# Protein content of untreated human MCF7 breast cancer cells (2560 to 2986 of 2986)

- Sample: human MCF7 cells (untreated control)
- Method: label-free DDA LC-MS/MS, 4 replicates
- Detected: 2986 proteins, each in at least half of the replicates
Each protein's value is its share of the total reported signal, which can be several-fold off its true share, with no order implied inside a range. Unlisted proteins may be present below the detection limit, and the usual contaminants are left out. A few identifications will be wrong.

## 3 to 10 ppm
- AAMDC [Q9H7C9]
- ABRAXAS2 [Q15018]
- ACADS [P16219]
- ACSL3 [O95573]
- ALKBH5 [Q6P6C2]
- ANKZF1 [Q9H8Y5]
- AP3M1 [Q9Y2T2]
- ARFIP2 [P53365]
- ARHGAP17 [Q68EM7]
- ARHGAP35 [Q9NRY4]
- ARHGEF7 [Q14155]
- ARIH1 [Q9Y4X5]
- ATP6V1D [Q9Y5K8]
- BLMH [Q13867]
- BPNT2 [Q9NX62]
- BYSL [Q13895]
- C12orf57 [Q99622]
- C8orf33 [Q9H7E9]
- CA8 [P35219]
- CAPN7 [Q9Y6W3]
- CASP8 [Q14790]
- CCDC93 [Q567U6]
- CCNH [P51946]
- CD59 [P13987]
- CDKN2AIP [Q9NXV6]
- CEBPZ [Q03701]
- CHP1 [Q99653]
- CLCC1 [Q96S66]
- CLIP1 [P30622]
- COIL [P38432]
- COMMD2 [Q86X83]
- COMMD3 [Q9UBI1]
- COPG2 [Q9UBF2]
- COX20 [Q5RI15]
- CRNKL1 [Q9BZJ0]
- CTR9 [Q6PD62]
- CUL5 [Q93034]
- CWF19L1 [Q69YN2]
- DCAF11 [Q8TEB1]
- DDX49 [Q9Y6V7]
- DERA [Q9Y315]
- DFFA [O00273]
- DIDO1 [Q9BTC0]
- DMAP1 [Q9NPF5]
- DNAJA4 [Q8WW22]
- DNAJB2/DNAJB8/DNAJB6 [P25686]
- DNTTIP2 [Q5QJE6]
- DPCD [Q9BVM2]
- ECHDC1 [Q9NTX5]
- EFL1 [Q7Z2Z2]
- EHMT2 [Q96KQ7]
- EIPR1 [Q53HC9]
- ELP2 [Q6IA86]
- ELP3 [Q9H9T3]
- EMC3 [Q9P0I2]
- EPS8 [Q12929]
- ETFDH [Q16134]
- EXOC5 [O00471]
- FAF1 [Q9UNN5]
- FAM114A1 [Q8IWE2]
- FDX1 [P10109]
- FERMT2 [Q96AC1]
- FOXK1 [P85037]
- GADD45GIP1 [Q8TAE8]
- GALK2 [Q01415]
- GALNT7 [Q86SF2]
- GATD1 [Q8NB37]
- GGA2 [Q9UJY4]
- GINS4 [Q9BRT9]
- GOLM2 [Q6P4E1]
- GRHL2 [Q6ISB3]
- GRIPAP1 [Q4V328]
- GSS [P48637]
- GTF2F2 [P13984]
- GTF2H2C/GTF2H2 [Q6P1K8]
- HDHD5 [Q9BXW7]
- HEATR6 [Q6AI08]
- HID1 [Q8IV36]
- HIRIP3 [Q9BW71]
- HMCES [Q96FZ2]
- HSDL1 [Q3SXM5]
- IGF2R [P11717]
- IGFBP2 [P18065]
- IKBKG [Q9Y6K9]
- ILVBL [A1L0T0]
- IRF2BP1 [Q8IU81]
- ITGAV [P06756]
- KIF2A [O00139]
- LNPK [Q9C0E8]
- LRWD1 [Q9UFC0]
- LSG1 [Q9H089]
- MACF1 [Q9UPN3]
- MAN2A1 [Q16706]
- MAOA [P21397]
- MARK2 [Q7KZI7]
- MBD3 [O95983]
- MBOAT7 [Q96N66]
- MEAK7 [Q6P9B6]
- METAP1 [P53582]
- MGME1 [Q9BQP7]
- MICU2 [Q8IYU8]
- MRPL17 [Q9NRX2]
- MRPL18 [Q9H0U6]
- MRPL37 [Q9BZE1]
- MRPL38 [Q96DV4]
- MRPL4 [Q9BYD3]
- MRPL43 [Q8N983]
- MRPL47 [Q9HD33]
- MRPL48 [Q96GC5]
- MRPL50 [Q8N5N7]
- MRPL58 [Q14197]
- MRPS25 [P82663]
- MRPS26 [Q9BYN8]
- MSI2 [Q96DH6]
- MTA1 [Q13330]
- MTCH1 [Q9NZJ7]
- MTIF3 [Q9H2K0]
- MTX2 [O75431]
- MVK [Q03426]
- MYCBP [Q99417]
- NAA20 [P61599]
- NACC1 [Q96RE7]
- NAPRT [Q6XQN6]
- NARS2 [Q96I59]
- NDUFAF2 [Q8N183]
- NDUFB1 [O75438]
- NDUFB5 [O43674]
- NFS1 [Q9Y697]
- NFYC [Q13952]
- NNT [Q13423]
- NOC3L [Q8WTT2]
- NOTCH2 [Q04721]
- NTPCR [Q9BSD7]
- NUDT19 [A8MXV4]
- NUP107 [P57740]
- NUP205 [Q92621]
- NXT1 [Q9UKK6]
- OSBPL2 [Q9H1P3]
- PABPC4 [Q13310]
- PARVA [Q9NVD7]
- PDK3 [Q15120]
- PITPNA [Q00169]
- PLOD2 [O00469]
- PMVK [Q15126]
- PNO1 [Q9NRX1]
- PPAN [Q9NQ55]
- PPFIA1 [Q13136]
- PPP2R5E [Q16537]
- PRCC [Q92733]
- PRKAR2B [P31323]
- PTK7 [Q13308]
- PTPN6 [P29350]
- PUM2 [Q8TB72]
- RABGEF1 [Q9UJ41]
- RBM38/RBM24 [Q9H0Z9]
- RFC2 [P35250]
- RFC4 [P35249]
- RFX5 [P48382]
- RRM2B [Q7LG56]
- RSRC2 [Q7L4I2]
- RTN2 [O75298]
- RXRA [P19793]
- SCYL1 [Q96KG9]
- SDCBP [O00560]
- SERPINB9 [P50453]
- SEZ6L2 [Q6UXD5]
- SHOC2 [Q9UQ13]
- SHPK [Q9UHJ6]
- SLC27A3 [Q5K4L6]
- SMCHD1 [A6NHR9]
- SMTN [P53814]
- SMYD5 [Q6GMV2]
- SNAP23 [O00161]
- SNX30 [Q5VWJ9]
- SNX4 [O95219]
- SPIN1 [Q9Y657]
- SRSF4 [Q08170]
- SSU72 [Q9NP77]
- STAG1 [Q8WVM7]
- STAMBP [O95630]
- STAT3 [P40763]
- STX3 [Q13277]
- SUOX [P51687]
- SUPV3L1 [Q8IYB8]
- SYTL1 [Q8IYJ3]
- TACC1 [O75410]
- TAF7 [Q15545]
- TARS2 [Q9BW92]
- TBRG4 [Q969Z0]
- TDRKH [Q9Y2W6]
- TEX264 [Q9Y6I9]
- TFAP2C [Q92754]
- TGOLN2 [O43493]
- THOC6 [Q86W42]
- TIPRL [O75663]
- TMED7 [Q9Y3B3]
- TOM1L1 [O75674]
- TP53BP1 [Q12888]
- TRA2A [Q13595]
- TRAFD1 [O14545]
- TRIM16 [O95361]
- TRIM26 [Q12899]
- TRIP11 [Q15643]
- TTN [Q8WZ42]
- UAP1L1 [Q3KQV9]
- UBE2H [P62256]
- UPF3B [Q9BZI7]
- USP9X [Q93008]
- UTP18 [Q9Y5J1]
- VPS33B [Q9H267]
- VTI1B [Q9UEU0]
- WASF2 [Q9Y6W5]
- WASH3P/WASH2P/WASHC1/… [C4AMC7]
- WASHC3 [Q9Y3C0]
- WDR11 [Q9BZH6]
- WDR26 [Q9H7D7]
- YIPF3 [Q9GZM5]
- YIPF6 [Q96EC8]
- YME1L1 [Q96TA2]
- YTHDF2 [Q9Y5A9]
- ZNF24 [P17028]
- ZNF622 [Q969S3]
- ZNF703 [Q9H7S9]

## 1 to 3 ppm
- AASDHPPT [Q9NRN7]
- ABCF3 [Q9NUQ8]
- ACADSB [P45954]
- AFDN [P55196]
- AGK [Q53H12]
- AKAP1 [Q92667]
- AKT2 [P31751]
- ANKFY1 [Q9P2R3]
- APOO [Q9BUR5]
- APPL1 [Q9UKG1]
- ARHGEF16 [Q5VV41]
- ATP13A1 [Q9HD20]
- ATP2B1/ATP2B2/ATP2B3 [P20020]
- BLOC1S1 [P78537]
- CANT1 [Q8WVQ1]
- CARMIL1 [Q5VZK9]
- CD99 [P14209]
- CHMP1B [Q7LBR1]
- CIB1 [Q99828]
- CLP1 [Q92989]
- CNOT9 [Q92600]
- CNP [P09543]
- COG4 [Q9H9E3]
- COMMD10 [Q9Y6G5]
- CPD [O75976]
- CREBBP [Q92793]
- CRYZL1 [O95825]
- DBN1 [Q16643]
- DCAF7 [P61962]
- DDR1 [Q08345]
- DDX41 [Q9UJV9]
- DHX8 [Q14562]
- DNAJB12 [Q9NXW2]
- DOCK6/DOCK7 [Q96HP0]
- DRG2 [P55039]
- EAPP [Q56P03]
- EARS2 [Q5JPH6]
- ELMO3 [Q96BJ8]
- ENDOD1 [O94919]
- EPM2AIP1 [Q7L775]
- ESF1 [Q9H501]
- EXOC4 [Q96A65]
- EXOC8 [Q8IYI6]
- FAM177A1 [Q8N128]
- FDFT1 [P37268]
- FGD3 [Q5JSP0]
- FLOT1 [O75955]
- FNBP4 [Q8N3X1]
- GABPA [Q06546]
- GBF1 [Q92538]
- GCC2 [Q8IWJ2]
- GEMIN4 [P57678]
- GEMIN5 [Q8TEQ6]
- GID8 [Q9NWU2]
- GIGYF2 [Q6Y7W6]
- GOLGA4 [Q13439]
- GPRC5A [Q8NFJ5]
- GRWD1 [Q9BQ67]
- GTF3C2 [Q8WUA4]
- GTPBP6 [O43824]
- H6PD [O95479]
- HEATR1 [Q9H583]
- HK2 [P52789]
- HOOK1 [Q9UJC3]
- HTT [P42858]
- IBA57 [Q5T440]
- IDUA [P35475]
- IMPACT [Q9P2X3]
- KAT7 [O95251]
- KEAP1 [Q14145]
- KIF4A/KIF4B [O95239]
- KIFBP [Q96EK5]
- L2HGDH [Q9H9P8]
- LARP4B [Q92615]
- LDAH [Q9H6V9]
- LLGL1 [Q15334]
- LMO7 [Q8WWI1]
- LRRC1 [Q9BTT6]
- LRRFIP2 [Q9Y608]
- MAGT1 [Q9H0U3]
- MAN1B1 [Q9UKM7]
- MAP2K1 [Q02750]
- MARS2 [Q96GW9]
- MGLL [Q99685]
- MIDEAS [Q6PJG2]
- MMS19 [Q96T76]
- MORF4L1 [Q9UBU8]
- MPHOSPH8 [Q99549]
- MRPL11 [Q9Y3B7]
- MRPL13 [Q9BYD1]
- MRPL14 [Q6P1L8]
- MRPS5 [P82675]
- MRPS7 [Q9Y2R9]
- MTMR2 [Q13614]
- MYO1D [O94832]
- NCAPG [Q9BPX3]
- NCBP3 [Q53F19]
- NCOA3 [Q9Y6Q9]
- NDE1 [Q9NXR1]
- NGDN [Q8NEJ9]
- NHLRC2 [Q8NBF2]
- NIT1 [Q86X76]
- NMNAT1 [Q9HAN9]
- NOL9 [Q5SY16]
- NUBP2 [Q9Y5Y2]
- NUDT3 [O95989]
- NUDT4/NUDT4B [Q9NZJ9]
- OAS3 [Q9Y6K5]
- ORC2 [Q13416]
- OSBPL8 [Q9BZF1]
- OSBPL9 [Q96SU4]
- PAF1 [Q8N7H5]
- PDE6D [O43924]
- PEF1 [Q9UBV8]
- PEX14 [O75381]
- PHIP [Q8WWQ0]
- PIP4K2A [P48426]
- POLR2A [P24928]
- POLR2C [P19387]
- PPM1B [O75688]
- PPWD1 [Q96BP3]
- PRUNE1 [Q86TP1]
- QTRT2 [Q9H974]
- RABGGTA [Q92696]
- RABL3 [Q5HYI8]
- RACGAP1 [Q9H0H5]
- RAP1GDS1 [P52306]
- RAP2B/RAP2A [P61225]
- RBBP6 [Q7Z6E9]
- RBM19 [Q9Y4C8]
- RBMS1/RBMS2/RBMS3 [P29558]
- REPS1 [Q96D71]
- RIF1 [Q5UIP0]
- RNASEH2B [Q5TBB1]
- RNF181 [Q9P0P0]
- ROCK1 [Q13464]
- RPAP3 [Q9H6T3]
- RRAGA/RRAGB [Q7L523]
- RRAGC/RRAGD [Q9HB90]
- RRP7A [Q9Y3A4]
- RSBN1 [Q5VWQ0]
- RSF1 [Q96T23]
- RWDD1 [Q9H446]
- SACM1L [Q9NTJ5]
- SCAF11 [Q99590]
- SCRN2 [Q96FV2]
- SCYL2 [Q6P3W7]
- SDF4 [Q9BRK5]
- SEC24D [O94855]
- SELENOH [Q8IZQ5]
- SEPTIN10 [Q9P0V9]
- SH3BGRL2 [Q9UJC5]
- SIGIRR [Q6IA17]
- SMG8 [Q8ND04]
- SMN1 [Q16637]
- SP100 [P23497]
- SPATS2L [Q9NUQ6]
- SPRYD7 [Q5W111]
- SRA1 [Q9HD15]
- STAM2 [O75886]
- STT3B [Q8TCJ2]
- SUZ12 [Q15022]
- TAB1 [Q15750]
- TAF15 [Q92804]
- THOC2 [Q8NI27]
- THOC3 [Q96J01]
- TMEM245 [Q9H330]
- TMEM263 [Q8WUH6]
- TMUB1 [Q9BVT8]
- TRAF2 [Q12933]
- TRAPPC10 [P48553]
- TRIM24 [O15164]
- TRMT1 [Q9NXH9]
- TRMT1L [Q7Z2T5]
- TRPS1 [Q9UHF7]
- TRRAP [Q9Y4A5]
- TSC22D2 [O75157]
- TSPAN15 [O95858]
- TXLNA [P40222]
- TXNIP [Q9H3M7]
- UBA5 [Q9GZZ9]
- UBE2J1 [Q9Y385]
- UBE2S [Q16763]
- UBE3A [Q05086]
- UBR7 [Q8N806]
- USP32 [Q8NFA0]
- VIPAS39 [Q9H9C1]
- VMA22 [Q96NT0]
- VPS36 [Q86VN1]
- WDR33 [Q9C0J8]
- YARS2 [Q9Y2Z4]
- YTHDC1 [Q96MU7]
- ZC3HC1 [Q86WB0]
- ZCCHC8 [Q6NZY4]
- ZNF687 [Q8N1G0]

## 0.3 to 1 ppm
- CAMSAP3 [Q9P1Y5]
- EXOSC10 [Q01780]
- FLAD1 [Q8NFF5]
- FXR2 [P51116]
- NCAPH [Q15003]
- PTK2 [Q05397]
- SDE2 [Q6IQ49]
- TBX2 [Q13207]
- ZNF512B [Q96KM6]